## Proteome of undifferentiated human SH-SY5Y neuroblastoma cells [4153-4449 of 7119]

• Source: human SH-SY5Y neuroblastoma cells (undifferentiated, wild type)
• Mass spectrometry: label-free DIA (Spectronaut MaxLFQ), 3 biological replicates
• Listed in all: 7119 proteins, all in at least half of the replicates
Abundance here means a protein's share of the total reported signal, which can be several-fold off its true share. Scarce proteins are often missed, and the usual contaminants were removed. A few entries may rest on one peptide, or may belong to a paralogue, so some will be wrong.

4153. Zinc finger ZZ-type and EF-hand domain-containing protein 1 (ZZEF1)  13 ppm
4154. Phosphatase and actin regulator 4 (PHACTR4)  13 ppm
4155. Bile salt export pump (ABCB11)  13 ppm
4156. Protein O-GlcNAcase (OGA)  13 ppm
4157. Synergin gamma (SYNRG)  13 ppm
4158. NADH dehydrogenase [ubiquinone] 1 alpha subcomplex subunit 3 (NDUFA3)  13 ppm
4159. 2-oxoglutarate and iron-dependent oxygenase domain-containing protein 3 (OGFOD3)  13 ppm
4160. Protein FAM89A (FAM89A)  13 ppm
4161. Zinc finger protein RFP (TRIM27)  13 ppm
4162. Segment polarity protein dishevelled homolog DVL-2 (DVL2)  13 ppm
4163. Homeobox protein Meis2 (MEIS2)  13 ppm
4164. YEATS domain-containing protein 4 (YEATS4)  13 ppm
4165. PIN2/TERF1-interacting telomerase inhibitor 1 (PINX1)  13 ppm
4166. B-cell receptor-associated protein 29 (BCAP29)  13 ppm
4167. Transmembrane protein 128 (TMEM128)  13 ppm
4168. Isoform of Q9Y618, Nuclear receptor corepressor 2 (NCOR2)  13 ppm
4169. CCR4-NOT transcription complex subunit 11 (CNOT11)  13 ppm
4170. TBC1 domain family member 2B (TBC1D2B)  13 ppm
4171. UPF0690 protein C1orf52 (C1orf52)  13 ppm
4172. E3 ubiquitin-protein ligase HERC2 (HERC2)  13 ppm
4173. Charged multivesicular body protein 4a (CHMP4A)  13 ppm
4174. OX-2 membrane glycoprotein (CD200)  13 ppm
4175. Pumilio homolog 2 (PUM2)  13 ppm
4176. Sodium/potassium-transporting ATPase subunit alpha-3 (ATP1A3)  13 ppm
4177. 2-(3-amino-3-carboxypropyl)histidine synthase subunit 2 (DPH2)  13 ppm
4178. Oxysterol-binding protein-related protein 1 (OSBPL1A)  13 ppm
4179. Protein TANC2 (TANC2)  13 ppm
4180. Eukaryotic translation initiation factor 4E type 2 (EIF4E2)  13 ppm
4181. Protein FAM91A1 (FAM91A1)  13 ppm
4182. Ras-related protein Rab-27A (RAB27A)  13 ppm
4183. Wings apart-like protein homolog (WAPL)  13 ppm
4184. Arf-GAP with coiled-coil, ANK repeat and PH domain-containing protein 3 (ACAP3)  13 ppm
4185. Vacuolar protein sorting-associated protein 51 homolog (VPS51)  13 ppm
4186. Alpha-1,3/1,6-mannosyltransferase ALG2 (ALG2)  13 ppm
4187. Transmembrane protein 41B (TMEM41B)  13 ppm
4188. RPA-interacting protein (RPAIN)  12 ppm
4189. Structural maintenance of chromosomes protein 6 (SMC6)  12 ppm
4190. Formin-binding protein 4 (FNBP4)  12 ppm
4191. General transcription factor IIH subunit 2 (GTF2H2/GTF2H2C)  12 ppm
4192. Mediator of RNA polymerase II transcription subunit 18 (MED18)  12 ppm
4193. Poly(A)-specific ribonuclease PARN (PARN)  12 ppm
4194. ATP-dependent DNA helicase DDX31 (DDX31)  12 ppm
4195. Leukocyte receptor cluster member 8 (LENG8)  12 ppm
4196. Probable phospholipid-transporting ATPase IIA (ATP9A)  12 ppm
4197. Integrin alpha-2 (ITGA2)  12 ppm
4198. Mitochondrial fission factor (MFF)  12 ppm
4199. Sin3 histone deacetylase corepressor complex component SDS3 (SUDS3)  12 ppm
4200. Inactive tyrosine-protein kinase transmembrane receptor ROR1 (ROR1)  12 ppm
4201. Equilibrative nucleoside transporter 1 (SLC29A1)  12 ppm
4202. Surfeit locus protein 1 (SURF1)  12 ppm
4203. E3 ubiquitin-protein ligase ZFP91 (ZFP91)  12 ppm
4204. Histone-lysine N-methyltransferase EHMT1 (EHMT1)  12 ppm
4205. C-type mannose receptor 2 (MRC2)  12 ppm
4206. Small ribosomal subunit protein mS38 (AURKAIP1)  12 ppm
4207. 5'-deoxynucleotidase HDDC2 (HDDC2)  12 ppm
4208. Zinc finger protein 687 (ZNF687)  12 ppm
4209. Protein FAM107B (FAM107B)  12 ppm
4210. Katanin p60 ATPase-containing subunit A-like 1 (KATNAL1)  12 ppm
4211. Pre-mRNA-splicing factor 38B (PRPF38B)  12 ppm
4212. DNA polymerase subunit gamma-2 (POLG2)  12 ppm
4213. Protein PRRC2B (PRRC2B)  12 ppm
4214. Endoplasmic reticulum metallopeptidase 1 (ERMP1)  12 ppm
4215. Nuclear receptor coactivator 7 (NCOA7)  12 ppm
4216. Putative RNA-binding protein 15B (RBM15B)  12 ppm
4217. tRNA (adenine(58)-N(1))-methyltransferase catalytic subunit TRMT61A (TRMT61A)  12 ppm
4218. Homer protein homolog 3 (HOMER3)  12 ppm
4219. Bromodomain-containing protein 1 (BRD1)  12 ppm
4220. RNA-binding protein with multiple splicing (RBPMS)  12 ppm
4221. OCIA domain-containing protein 2 (OCIAD2)  12 ppm
4222. Ubiquinol-cytochrome c reductase complex assembly factor 1 (UQCC1)  12 ppm
4223. Stromal cell-derived factor 2-like protein 1 (SDF2L1)  12 ppm
4224. WD repeat-containing protein 44 (WDR44)  12 ppm
4225. CREB-binding protein (CREBBP)  12 ppm
4226. Rho family-interacting cell polarization regulator 1 (RIPOR1)  12 ppm
4227. Protein AAR2 homolog (AAR2)  12 ppm
4228. EKC/KEOPS complex subunit LAGE3 (LAGE3)  12 ppm
4229. Focadhesin (FOCAD)  12 ppm
4230. Kelch-like protein 22 (KLHL22)  12 ppm
4231. Tetratricopeptide repeat protein 17 (TTC17)  12 ppm
4232. Methyl-CpG-binding domain protein 1 (MBD1)  12 ppm
4233. Fanconi anemia group D2 protein (FANCD2)  12 ppm
4234. Stearoyl-CoA desaturase 5 (SCD5)  12 ppm
4235. Ribonuclease P protein subunit p30 (RPP30)  12 ppm
4236. EH domain-binding protein 1-like protein 1 (EHBP1L1)  12 ppm
4237. Kinesin-like protein KIFC1 (KIFC1)  12 ppm
4238. Anaphase-promoting complex subunit 2 (ANAPC2)  12 ppm
4239. Kinesin heavy chain isoform 5A (KIF5A)  12 ppm
4240. Mitochondrial basic amino acids transporter (SLC25A29)  12 ppm
4241. Protein zyg-11 homolog B (ZYG11B)  12 ppm
4242. Ephrin type-B receptor 2 (EPHB2)  12 ppm
4243. Multivesicular body subunit 12A (MVB12A)  12 ppm
4244. Proteolipid protein 2 (PLP2)  12 ppm
4245. Pleckstrin homology-like domain family B member 1 (PHLDB1)  12 ppm
4246. Prolyl 4-hydroxylase subunit alpha-2 (P4HA2)  12 ppm
4247. Netrin receptor UNC5C (UNC5C)  12 ppm
4248. Serine--tRNA ligase, mitochondrial (SARS2)  12 ppm
4249. Pre-mRNA-splicing factor CWC22 homolog (CWC22)  12 ppm
4250. Nucleolar protein 4-like (NOL4L)  12 ppm
4251. Signal transducer and activator of transcription 3 (STAT3)  12 ppm
4252. Ufm1-specific protease 2 (UFSP2)  12 ppm
4253. Acyl-coenzyme A diphosphatase NUDT19 (NUDT19)  12 ppm
4254. Protein Spindly (SPDL1)  12 ppm
4255. Protein Hook homolog 2 (HOOK2)  12 ppm
4256. Cytoplasmic 60S subunit biogenesis factor ZNF622 (ZNF622)  12 ppm
4257. Conserved oligomeric Golgi complex subunit 6 (COG6)  12 ppm
4258. Programmed cell death protein 2-like (PDCD2L)  12 ppm
4259. Ribosome biogenesis protein NOP53 (NOP53)  12 ppm
4260. Chromobox protein homolog 2 (CBX2)  12 ppm
4261. Vomeronasal type-1 receptor 5 (VN1R5)  12 ppm
4262. Ankyrin repeat domain-containing protein 40 (ANKRD40)  12 ppm
4263. Protein FAM234A (FAM234A)  12 ppm
4264. Nuclear factor NF-kappa-B p100 subunit (NFKB2)  12 ppm
4265. DNA replication complex GINS protein PSF1 (GINS1)  12 ppm
4266. Phosphatidylinositol 5-phosphate 4-kinase type-2 alpha (PIP4K2A)  12 ppm
4267. Signal transducing adapter molecule 2 (STAM2)  12 ppm
4268. Trophoblast glycoprotein (TPBG)  12 ppm
4269. Leucine-rich repeat and calponin homology domain-containing protein 2 (LRCH2)  12 ppm
4270. Xyloside xylosyltransferase 1 (XXYLT1)  12 ppm
4271. Nibrin (NBN)  12 ppm
4272. BAG family molecular chaperone regulator 5 (BAG5)  12 ppm
4273. Unconventional myosin-XVIIIa (MYO18A)  12 ppm
4274. Clusterin (CLU)  12 ppm
4275. Arginine-hydroxylase NDUFAF5, mitochondrial (NDUFAF5)  12 ppm
4276. Tetraspanin-13 (TSPAN13/TSPAN31)  12 ppm
4277. Major centromere autoantigen B (CENPB)  12 ppm
4278. Protein-lysine N-trimethyltransferase SMYD5 (SMYD5)  12 ppm
4279. Mitogen-activated protein kinase kinase kinase 1 (MAP3K1)  12 ppm
4280. Zinc finger protein 703 (ZNF703)  12 ppm
4281. Liprin-beta-1 (PPFIBP1)  12 ppm
4282. NADH-ubiquinone oxidoreductase chain 4 (MT-ND4)  12 ppm
4283. Golgi SNAP receptor complex member 1 (GOSR1)  12 ppm
4284. DNA-directed RNA polymerase I subunit RPA34 (POLR1G)  12 ppm
4285. Dedicator of cytokinesis protein 6 (DOCK6)  12 ppm
4286. Dolichyl-diphosphooligosaccharide--protein glycosyltransferase subunit MAGT1 (MAGT1)  12 ppm
4287. Phagosome assembly factor 1 (PHAF1)  12 ppm
4288. Thioredoxin, mitochondrial (TXN2)  12 ppm
4289. RWD domain-containing protein 4 (RWDD4)  12 ppm
4290. Iron-sulfur cluster assembly 2 homolog, mitochondrial (ISCA2)  12 ppm
4291. Raftlin (RFTN1)  12 ppm
4292. Multiple coagulation factor deficiency protein 2 (MCFD2)  12 ppm
4293. Leucine-rich repeat protein SHOC-2 (SHOC2)  12 ppm
4294. Sterol O-acyltransferase 1 (SOAT1)  12 ppm
4295. Protein TANC1 (TANC1)  12 ppm
4296. Armadillo repeat-containing X-linked protein 1 (ARMCX1)  12 ppm
4297. Arylsulfatase B (ARSB)  12 ppm
4298. Protein HEXIM1 (HEXIM1)  12 ppm
4299. Mitochondrial genome maintenance exonuclease 1 (MGME1)  12 ppm
4300. CAP-Gly domain-containing linker protein 1 (CLIP1)  12 ppm
4301. Menin (MEN1)  12 ppm
4302. MAX gene-associated protein (MGA)  12 ppm
4303. T-box transcription factor TBX2 (TBX2)  12 ppm
4304. Cytochrome c oxidase assembly factor 1 homolog (COA1)  12 ppm
4305. Pyridoxal-dependent decarboxylase domain-containing protein 1 (PDXDC1)  12 ppm
4306. Integrator complex subunit 12 (INTS12)  12 ppm
4307. GA-binding protein subunit beta-1 (GABPB1)  12 ppm
4308. Cyclin-G-associated kinase (GAK)  12 ppm
4309. REST corepressor 1 (RCOR1)  12 ppm
4310. Probable ATP-dependent RNA helicase DHX35 (DHX35)  12 ppm
4311. S1 RNA-binding domain-containing protein 1 (SRBD1)  12 ppm
4312. ADP-ribosylation factor-like protein 6-interacting protein 6 (ARL6IP6)  12 ppm
4313. E3 ubiquitin-protein ligase RNF31 (RNF31)  12 ppm
4314. Mitogen-activated protein kinase 8 (MAPK8)  12 ppm
4315. Inner centromere protein (INCENP)  12 ppm
4316. Chitinase domain-containing protein 1 (CHID1)  12 ppm
4317. Inactive ubiquitin thioesterase OTULINL (OTULINL)  12 ppm
4318. Polyisoprenoid diphosphate/phosphate phosphohydrolase PLPP6 (PLPP6)  12 ppm
4319. Polycomb protein EED (EED)  12 ppm
4320. ARF GTPase-activating protein GIT2 (GIT2)  12 ppm
4321. Lysosomal acid phosphatase (ACP2)  12 ppm
4322. RAC-beta serine/threonine-protein kinase (AKT2)  11 ppm
4323. [Pyruvate dehydrogenase (acetyl-transferring)] kinase isozyme 1, mitochondrial (PDK1)  11 ppm
4324. Maestro heat-like repeat-containing protein family member 1 (MROH1)  11 ppm
4325. Lactadherin (MFGE8)  11 ppm
4326. 3-phosphoinositide-dependent protein kinase 1 (PDPK1)  11 ppm
4327. CUGBP Elav-like family member 3 (CELF3)  11 ppm
4328. Isoform of Q96KA5, Cisplatin resistance related protein CRR9p, isoform CRA_c (CLPTM1L)  11 ppm
4329. UDP-glucose:glycoprotein glucosyltransferase 2 (UGGT2)  11 ppm
4330. Breakpoint cluster region protein (BCR)  11 ppm
4331. UAP56-interacting factor (FYTTD1)  11 ppm
4332. Mediator of RNA polymerase II transcription subunit 30 (MED30)  11 ppm
4333. Coiled-coil domain-containing protein 93 (CCDC93)  11 ppm
4334. Neurofibromin (NF1)  11 ppm
4335. Derlin-2 (DERL2)  11 ppm
4336. Cell cycle exit and neuronal differentiation protein 1 (CEND1)  11 ppm
4337. Ribosomal RNA-processing protein 8 (RRP8)  11 ppm
4338. Beta-1,4-galactosyltransferase 7 (B4GALT7)  11 ppm
4339. Histone deacetylase 3 (HDAC3)  11 ppm
4340. Myotubularin-related protein 13 (SBF2)  11 ppm
4341. Homer protein homolog 1 (HOMER1)  11 ppm
4342. Cip1-interacting zinc finger protein (CIZ1)  11 ppm
4343. Sequestosome-1 (SQSTM1)  11 ppm
4344. Serine/threonine-protein kinase Chk1 (CHEK1)  11 ppm
4345. 1,4-alpha-glucan-branching enzyme (GBE1)  11 ppm
4346. Protein NEDD1 (NEDD1)  11 ppm
4347. Membrane-bound acylglycerophosphatidylinositol O-acyltransferase MBOAT7 (MBOAT7)  11 ppm
4348. Required for meiotic nuclear division protein 1 homolog (RMND1)  11 ppm
4349. Cdc42 effector protein 2 (CDC42EP2)  11 ppm
4350. Copine-2 (CPNE2)  11 ppm
4351. Mesoderm induction early response protein 1 (MIER1)  11 ppm
4352. Anaphase-promoting complex subunit 10 (ANAPC10)  11 ppm
4353. 14 kDa phosphohistidine phosphatase (PHPT1)  11 ppm
4354. Serine/threonine-protein kinase tousled-like 2 (TLK2)  11 ppm
4355. Ribosomal protein S6 kinase beta-2 (RPS6KB2)  11 ppm
4356. Protein diaphanous homolog 3 (DIAPH3)  11 ppm
4357. Motile sperm domain-containing protein 2 (MOSPD2)  11 ppm
4358. Constitutive coactivator of peroxisome proliferator-activated receptor gamma (FAM120B)  11 ppm
4359. Reticulocalbin-3 (RCN3)  11 ppm
4360. Diphosphoinositol polyphosphate phosphohydrolase 3-beta (NUDT11)  11 ppm
4361. ATPase family AAA domain-containing protein 3B (ATAD3B)  11 ppm
4362. BolA-like protein 1 (BOLA1)  11 ppm
4363. RCC1-like G exchanging factor-like protein (RCC1L)  11 ppm
4364. Zinc finger protein with KRAB and SCAN domains 8 (ZKSCAN8)  11 ppm
4365. MHC class II regulatory factor RFX1 (RFX1)  11 ppm
4366. Collectin-11 (COLEC11)  11 ppm
4367. Sedoheptulokinase (SHPK)  11 ppm
4368. Large ribosomal subunit protein mL52 (MRPL52)  11 ppm
4369. UPF0449 protein C19orf25 (C19orf25)  11 ppm
4370. Serine/threonine-protein kinase TAO3 (TAOK3)  11 ppm
4371. FK506-binding protein 15 (FKBP15)  11 ppm
4372. BLOC-1-related complex subunit 5 (BORCS5)  11 ppm
4373. Transforming growth factor beta-1-induced transcript 1 protein (TGFB1I1)  11 ppm
4374. Cytoplasmic dynein 2 intermediate chain 2 (DYNC2I2)  11 ppm
4375. Phosphatidylinositol 4-phosphate 3-kinase C2 domain-containing subunit alpha (PIK3C2A)  11 ppm
4376. Glucoside xylosyltransferase 1 (GXYLT1)  11 ppm
4377. Probable ATP-dependent RNA helicase DDX59 (DDX59)  11 ppm
4378. Neural cell adhesion molecule 2 (NCAM2)  11 ppm
4379. Lysophospholipid acyltransferase LPCAT4 (LPCAT4)  11 ppm
4380. Fructose-2,6-bisphosphatase TIGAR (TIGAR)  11 ppm
4381. DNA polymerase epsilon catalytic subunit A (POLE)  11 ppm
4382. Ribosome-releasing factor 2, mitochondrial (GFM2)  11 ppm
4383. F-actin-uncapping protein LRRC16A (CARMIL1)  11 ppm
4384. Tyrosine-protein kinase ABL2 (ABL2)  11 ppm
4385. Golgi-associated PDZ and coiled-coil motif-containing protein (GOPC)  11 ppm
4386. Protein FAM117B (FAM117B)  11 ppm
4387. Ubiquitin carboxyl-terminal hydrolase 28 (USP28)  11 ppm
4388. Presenilin-associated rhomboid-like protein, mitochondrial (PARL)  11 ppm
4389. TELO2-interacting protein 1 homolog (TTI1)  11 ppm
4390. Ragulator complex protein LAMTOR2 (LAMTOR2)  11 ppm
4391. Protein FAM221A (FAM221A)  11 ppm
4392. Cytochrome b5 reductase 4 (CYB5R4)  11 ppm
4393. Cyclin-dependent kinase inhibitor 1B (CDKN1B)  11 ppm
4394. Selenoprotein M (SELENOM)  11 ppm
4395. Long-chain fatty acid transport protein 6 (SLC27A6)  11 ppm
4396. MOB-like protein phocein (MOB4)  11 ppm
4397. Kinetochore-associated protein NSL1 homolog (NSL1)  11 ppm
4398. Notchless protein homolog 1 (NLE1)  11 ppm
4399. ADP-ribosylation factor-like protein 10 (ARL10)  11 ppm
4400. Arginine/serine-rich protein PNISR (PNISR)  11 ppm
4401. Caskin-2 (CASKIN2)  11 ppm
4402. Diphthine methyl ester synthase (DPH5)  11 ppm
4403. Histone-lysine N-methyltransferase NSD3 (NSD3)  11 ppm
4404. Nuclear distribution protein nudE homolog 1 (NDE1)  11 ppm
4405. E3 ubiquitin-protein transferase RMND5A (RMND5A)  11 ppm
4406. Zinc finger and BTB domain-containing protein 18 (ZBTB18)  11 ppm
4407. E3 ubiquitin-protein ligase RNF114 (RNF114)  11 ppm
4408. Zinc finger protein with KRAB and SCAN domains 1 (ZKSCAN1)  11 ppm
4409. RING-type E3 ubiquitin-protein ligase PPIL2 (PPIL2)  11 ppm
4410. Probable ATP-dependent RNA helicase DHX34 (DHX34)  11 ppm
4411. NEDD8-conjugating enzyme UBE2F (UBE2F)  11 ppm
4412. GPI-anchor transamidase (PIGK)  11 ppm
4413. Translocator protein (TSPO)  11 ppm
4414. GRB10-interacting GYF protein 1 (GIGYF1)  11 ppm
4415. Transcription initiation factor TFIID subunit 7 (TAF7)  11 ppm
4416. Serine-protein kinase ATM (ATM)  11 ppm
4417. Microtubule cross-linking factor 3 (MTCL3)  11 ppm
4418. Leukocyte receptor cluster member 1 (LENG1)  11 ppm
4419. Molybdopterin synthase catalytic subunit (MOCS2)  11 ppm
4420. Serine/threonine-protein kinase PAK 4 (PAK4)  11 ppm
4421. Coiled-coil domain-containing protein 174 (CCDC174)  11 ppm
4422. Anaphase-promoting complex subunit 13 (ANAPC13)  11 ppm
4423. Conserved oligomeric Golgi complex subunit 8 (COG8)  11 ppm
4424. Geranylgeranyl transferase type-2 subunit beta (RABGGTB)  11 ppm
4425. Sulfite oxidase, mitochondrial (SUOX)  11 ppm
4426. Adenylyltransferase and sulfurtransferase MOCS3 (MOCS3)  11 ppm
4427. Peptidyl-prolyl cis-trans isomerase C (PPIC)  11 ppm
4428. Dol-P-Man:Man(5)GlcNAc(2)-PP-Dol alpha-1,3-mannosyltransferase (ALG3)  11 ppm
4429. Isoform of Q5T200, Zinc finger CCCH domain-containing protein 13 (ZC3H13)  11 ppm
4430. Ras-related protein Rab-3A (RAB3A)  11 ppm
4431. Trans-Golgi network integral membrane protein 2 (TGOLN2)  11 ppm
4432. Endoplasmic reticulum-Golgi intermediate compartment protein 3 (ERGIC3)  11 ppm
4433. RNA-binding protein FXR2 (FXR2)  11 ppm
4434. Golgi integral membrane protein 4 (GOLIM4)  11 ppm
4435. UBX domain-containing protein 4 (UBXN4)  11 ppm
4436. Actin-related protein 6 (ACTR6)  11 ppm
4437. Queuine tRNA-ribosyltransferase accessory subunit 2 (QTRT2)  11 ppm
4438. BRI3-binding protein (BRI3BP)  11 ppm
4439. Cilia- and flagella-associated protein 300 (CFAP300)  11 ppm
4440. Malonate--CoA ligase ACSF3, mitochondrial (ACSF3)  11 ppm
4441. Syntaxin-16 (STX16)  11 ppm
4442. MICOS complex subunit MIC13 (MICOS13)  11 ppm
4443. Vacuolar protein sorting-associated protein 8 homolog (VPS8)  11 ppm
4444. TBC1 domain family member 17 (TBC1D17)  11 ppm
4445. Alpha-1,6-mannosyl-glycoprotein 2-beta-N-acetylglucosaminyltransferase (MGAT2)  11 ppm
4446. Melanoma-associated antigen D1 (MAGED1)  11 ppm
4447. Methyl-CpG-binding domain protein 2 (MBD2)  11 ppm
4448. Vesicle transport through interaction with t-SNAREs homolog 1A (VTI1A)  11 ppm
4449. Glypican-3 (GPC3)  11 ppm